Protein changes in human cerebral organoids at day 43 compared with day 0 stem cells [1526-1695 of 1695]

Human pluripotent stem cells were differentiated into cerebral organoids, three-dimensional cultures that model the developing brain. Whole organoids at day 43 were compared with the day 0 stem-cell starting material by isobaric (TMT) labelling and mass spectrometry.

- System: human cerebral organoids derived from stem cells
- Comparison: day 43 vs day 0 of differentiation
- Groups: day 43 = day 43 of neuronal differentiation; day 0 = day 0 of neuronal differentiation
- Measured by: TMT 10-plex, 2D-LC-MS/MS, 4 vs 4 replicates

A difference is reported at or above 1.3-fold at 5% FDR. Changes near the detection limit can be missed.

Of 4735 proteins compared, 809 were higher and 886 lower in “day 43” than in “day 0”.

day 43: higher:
- TBC1D13, TBC1 domain family member 13 [1.3x]
- CELF2, CUGBP Elav-like family member 2 [1.3x]
- RTN1, Reticulon-1 [1.3x]
- PTPN23, Tyrosine-protein phosphatase non-receptor type 23 [1.3x]
- LMAN2L, VIP36-like protein [1.3x]
- PCIF1, mRNA (2'-O-methyladenosine-N(6)-)-methyltransferase [1.3x]
- GLO1, Lactoylglutathione lyase [1.3x]
- CAPZA1, F-actin-capping protein subunit alpha-1 [1.3x]
- BNIP1, Vesicle transport protein SEC20 [1.3x]
- EEF1G, Elongation factor 1-gamma [1.3x]
- SDR39U1, Epimerase family protein SDR39U1 [1.3x]
- PSME2, Proteasome activator complex subunit 2 [1.3x]
- STAMBP, STAM-binding protein [1.3x]
- TRIO, Triple functional domain protein [1.3x]
- SRSF4, Serine/arginine-rich splicing factor 4 [1.3x]
- AFAP1, Actin filament-associated protein 1 [1.3x]
- CLCN3, H(+)/Cl(-) exchange transporter 3 [1.3x]
- MICOS13, MICOS complex subunit MIC13 [1.3x]
- PURA, Transcriptional activator protein Pur-alpha [1.3x]
- DDB1, DNA damage-binding protein 1 [1.3x]
- TOLLIP, Toll-interacting protein [1.3x]
- GNAI3, Guanine nucleotide-binding protein G(i) subunit alpha-3 [1.3x]
- SLIT1, Slit homolog 1 protein [1.3x]
- STK39, STE20/SPS1-related proline-alanine-rich protein kinase [1.3x]
- NIPSNAP1, Protein NipSnap homolog 1 [1.3x]
- TERF2, Telomeric repeat-binding factor 2 [1.3x]
- RRM1, Ribonucleoside-diphosphate reductase large subunit [1.3x]
- PYGB, Glycogen phosphorylase, brain form [1.3x]
- ADPRS, ADP-ribosylhydrolase ARH3 [1.3x]
- NSFL1C, NSFL1 cofactor p47 [1.3x]
- DNAJC8, DnaJ homolog subfamily C member 8 [1.3x]
- PTGFRN, Prostaglandin F2 receptor negative regulator [1.3x]
- RAP1B/RAP1BL, Ras-related protein Rap-1b [1.3x]
- VAPA, Vesicle-associated membrane protein-associated protein A [1.3x]
- PPM1A, Protein phosphatase 1A [1.3x]
- CDC42, Cell division control protein 42 homolog [1.3x]
- SORD, Sorbitol dehydrogenase [1.3x]
- MYO18A, Unconventional myosin-XVIIIa [1.3x]
- HEXA, Beta-hexosaminidase subunit alpha [1.3x]
- CETN2, Centrin-2 [1.3x]
- IDH1, Isocitrate dehydrogenase [NADP] cytoplasmic [1.3x]
- SYP, Synaptophysin [1.3x]
- CEP170, Centrosomal protein of 170 kDa [1.3x]
- AFDN, Afadin [1.3x]
- ACP2, Lysosomal acid phosphatase [1.3x]
- RTN3, Reticulon-3 [1.3x]
- C11orf68, UPF0696 protein C11orf68 [1.3x]

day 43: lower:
- LUC7L, Putative RNA-binding protein Luc7-like 1 [1.4x]
- ARMC6, Armadillo repeat-containing protein 6 [1.4x]
- AGPS, Alkyldihydroxyacetonephosphate synthase, peroxisomal [1.4x]
- ATPAF1, ATP synthase mitochondrial F1 complex assembly factor 1 [1.4x]
- RFC3, Replication factor C subunit 3 [1.4x]
- ACOT13, Acyl-coenzyme A thioesterase 13 [1.4x]
- ADAM17, Disintegrin and metalloproteinase domain-containing protein 17 [1.4x]
- MMS19, MMS19 nucleotide excision repair protein homolog [1.4x]
- FLAD1, FAD synthase [1.4x]
- EIF2A, Eukaryotic translation initiation factor 2A [1.4x]
- ITM2B, Integral membrane protein 2B [1.4x]
- USP9X/USP9Y, Ubiquitin carboxyl-terminal hydrolase 9X [1.4x]
- PABPC1, Polyadenylate-binding protein 1 [1.4x]
- DIS3, Exosome complex exonuclease RRP44 [1.4x]
- DLAT, Dihydrolipoyllysine-residue acetyltransferase component of pyruvate dehydrogenase complex, mitochondrial [1.4x]
- ACAD8, Isobutyryl-CoA dehydrogenase, mitochondrial [1.4x]
- TPM3, Tropomyosin 3 [1.4x]
- MSH6, DNA mismatch repair protein Msh6 [1.4x]
- RPS5, Small ribosomal subunit protein uS7 [1.4x]
- UQCRFS1/UQCRFS1P1, Cytochrome b-c1 complex subunit Rieske, mitochondrial [1.4x]
- WDR1, WD repeat-containing protein 1 [1.4x]
- SLC7A5, Large neutral amino acids transporter small subunit 1 [1.4x]
- METTL13, eEF1A lysine and N-terminal methyltransferase [1.4x]
- AARS2, Alanine--tRNA ligase, mitochondrial [1.4x]
- NDUFV1, NADH dehydrogenase [ubiquinone] flavoprotein 1, mitochondrial [1.4x]
- TMEM209, Transmembrane protein 209 [1.4x]
- RPL12, Large ribosomal subunit protein uL11 [1.4x]
- ABCF1, ATP-binding cassette sub-family F member 1 [1.4x]
- NDUFAF1, Complex I intermediate-associated protein 30, mitochondrial [1.4x]
- RPLP2, Large ribosomal subunit protein P2 [1.4x]
- TRIM28, Transcription intermediary factor 1-beta [1.4x]
- DCUN1D5, DCN1-like protein 5 [1.4x]
- RPS2, Small ribosomal subunit protein uS5 [1.4x]
- POLR2L, DNA-directed RNA polymerases I, II, and III subunit RPABC5 [1.4x]
- MYL6, Myosin light polypeptide 6 [1.4x]
- TRMT10C, tRNA methyltransferase 10 homolog C [1.4x]
- RPL11, Large ribosomal subunit protein uL5 [1.4x]
- P3H1, Prolyl 3-hydroxylase 1 [1.4x]
- NOP10, H/ACA ribonucleoprotein complex subunit 3 [1.4x]
- PCF11, Pre-mRNA cleavage complex 2 protein Pcf11 [1.4x]
- MRPS25, Small ribosomal subunit protein mS25 [1.4x]
- NUP88, Nuclear pore complex protein Nup88 [1.4x]
- TMEM33, Transmembrane protein 33 [1.4x]
- RBM14, RNA-binding protein 14 [1.4x]
- PTGES2, Prostaglandin E synthase 2 [1.4x]
- MRPL47, Large ribosomal subunit protein uL29m [1.4x]
- WASHC4, WASH complex subunit 4 [1.4x]
- GTF3C1, General transcription factor 3C polypeptide 1 [1.4x]
- PNN, Pinin [1.4x]
- EIF2AK2, Interferon-induced, double-stranded RNA-activated protein kinase [1.4x]
- WAPL, Wings apart-like protein homolog [1.4x]
- SUZ12, Polycomb protein SUZ12 [1.4x]
- NUP85, Nuclear pore complex protein Nup85 [1.4x]
- LSM14B, Protein LSM14 homolog B [1.4x]
- UQCRH/UQCRHL, Cytochrome b-c1 complex subunit 6, mitochondrial [1.4x]
- AUH, Methylglutaconyl-CoA hydratase, mitochondrial [1.4x]
- RPS17, Small ribosomal subunit protein eS17 [1.4x]
- PMPCB, Mitochondrial-processing peptidase subunit beta [1.3x]
- MRPS15, Small ribosomal subunit protein uS15m [1.3x]
- RPL19, Large ribosomal subunit protein eL19 [1.3x]
- PRDX6, Peroxiredoxin-6 [1.3x]
- EEF1A1P5/EEF1A1, Putative elongation factor 1-alpha-like 3 [1.3x]
- TXNDC12, Thioredoxin domain-containing protein 12 [1.3x]
- HNRNPM, Heterogeneous nuclear ribonucleoprotein M [1.3x]
- TOMM40, Mitochondrial import receptor subunit TOM40 homolog [1.3x]
- LYRM7, Complex III assembly factor LYRM7 [1.3x]
- PDIA6, Protein disulfide-isomerase A6 [1.3x]
- NRDC, Nardilysin [1.3x]
- RPL10A, Large ribosomal subunit protein uL1 [1.3x]
- UBE2C, Ubiquitin-conjugating enzyme E2 C [1.3x]
- NUP62, Nuclear pore glycoprotein p62 [1.3x]
- GLRX3, Glutaredoxin-3 [1.3x]
- NCAPG, Condensin complex subunit 3 [1.3x]
- NDUFB6, NADH dehydrogenase [ubiquinone] 1 beta subcomplex subunit 6 [1.3x]
- GLE1, mRNA export factor GLE1 [1.3x]
- PELO, Protein pelota homolog [1.3x]
- DDX24, ATP-dependent RNA helicase DDX24 [1.3x]
- DHX36, ATP-dependent DNA/RNA helicase DHX36 [1.3x]
- SEC63, Translocation protein SEC63 homolog [1.3x]
- BTAF1, TATA-binding protein-associated factor 172 [1.3x]
- ANAPC1, Anaphase-promoting complex subunit 1 [1.3x]
- SHMT2, Serine hydroxymethyltransferase, mitochondrial [1.3x]
- NOP58, Nucleolar protein 58 [1.3x]
- RPS15A, Small ribosomal subunit protein uS8 [1.3x]
- NDUFB3, NADH dehydrogenase [ubiquinone] 1 beta subcomplex subunit 3 [1.3x]
- TST, Thiosulfate sulfurtransferase [1.3x]
- RPN2, Dolichyl-diphosphooligosaccharide--protein glycosyltransferase subunit 2 [1.3x]
- ACADSB, Short/branched chain specific acyl-CoA dehydrogenase, mitochondrial [1.3x]
- CBR1, Carbonyl reductase [NADPH] 1 [1.3x]
- ARL1, ADP-ribosylation factor-like protein 1 [1.3x]
- GART, Trifunctional purine biosynthetic protein adenosine-3 [1.3x]
- RFC5, Replication factor C subunit 5 [1.3x]
- NUP210, Nuclear pore membrane glycoprotein 210 [1.3x]
- ITGB1, Integrin beta-1 [1.3x]
- DNAJA3, DnaJ homolog subfamily A member 3, mitochondrial [1.3x]
- NOSIP, Nitric oxide synthase-interacting protein [1.3x]
- ZNF638, Zinc finger protein 638 [1.3x]
- DRG1, Developmentally-regulated GTP-binding protein 1 [1.3x]
- BCCIP, BRCA2 and CDKN1A-interacting protein [1.3x]
- OGDH, 2-oxoglutarate dehydrogenase complex component E1 [1.3x]
- SNU13, NHP2-like protein 1 [1.3x]
- SIGMAR1, Sigma non-opioid intracellular receptor 1 [1.3x]
- GALNT1, Polypeptide N-acetylgalactosaminyltransferase 1 [1.3x]
- GRAMD1A, Protein Aster-A [1.3x]
- MRPL48, Large ribosomal subunit protein mL48 [1.3x]
- PISD, Phosphatidylserine decarboxylase proenzyme, mitochondrial [1.3x]
- VDAC2, Non-selective voltage-gated ion channel VDAC2 [1.3x]
- CHPF, Chondroitin sulfate synthase 2 [1.3x]
- NOP56, Nucleolar protein 56 [1.3x]
- GTF3C2, General transcription factor 3C polypeptide 2 [1.3x]
- PDHA1, Pyruvate dehydrogenase E1 component subunit alpha, somatic form, mitochondrial [1.3x]
- DHTKD1, 2-oxoadipate dehydrogenase complex component E1 [1.3x]
- UBE2H, Ubiquitin-conjugating enzyme E2 H [1.3x]
- FAM3C, Protein FAM3C [1.3x]
- UQCC2, Ubiquinol-cytochrome c reductase complex assembly factor 2 [1.3x]
- UBR4, E3 ubiquitin-protein ligase UBR4 [1.3x]
- MAP2K7, Dual specificity mitogen-activated protein kinase kinase 7 [1.3x]
- AIFM1, Apoptosis-inducing factor 1, mitochondrial [1.3x]
- PANK3/PANK2/PANK1, Pantothenate kinase 3 [1.3x]
- BRF1, Transcription factor IIIB 90 kDa subunit [1.3x]
- NDUFB9, NADH dehydrogenase [ubiquinone] 1 beta subcomplex subunit 9 [1.3x]
- NDUFB4, NADH dehydrogenase [ubiquinone] 1 beta subcomplex subunit 4 [1.3x]
- RPS3, Small ribosomal subunit protein uS3 [1.3x]